Canis lupus Cysteine-rich and transmembrane domain-containing protein 1 (CYSTM1)

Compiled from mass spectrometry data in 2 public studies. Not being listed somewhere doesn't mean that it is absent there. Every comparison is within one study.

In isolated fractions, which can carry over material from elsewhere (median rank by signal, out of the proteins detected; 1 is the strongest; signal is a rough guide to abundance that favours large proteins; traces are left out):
cerebrospinal fluid, extracellular vesicles [rank 120 of 1300 (1 study)]
cerebrospinal fluid, SEC fraction 4 [rank 240 of 1100 (1 study)]

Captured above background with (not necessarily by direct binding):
streptavidin pull-downs of APEX2 proximity-labelled proteins from MDCK-II cells | Pals1-APEX2-EGFP (0 min) vs NES-APEX2 control | 3.9-fold (n=4)

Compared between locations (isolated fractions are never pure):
pooled cerebrospinal fluid from dogs | SEC fraction 3 (EV-enriched) vs intact CSF | quantified only in SEC fraction 3 (n=3)
pooled cerebrospinal fluid from dogs | SEC fraction 3 vs SEC fraction 5 | quantified only in SEC fraction 3 (n=3)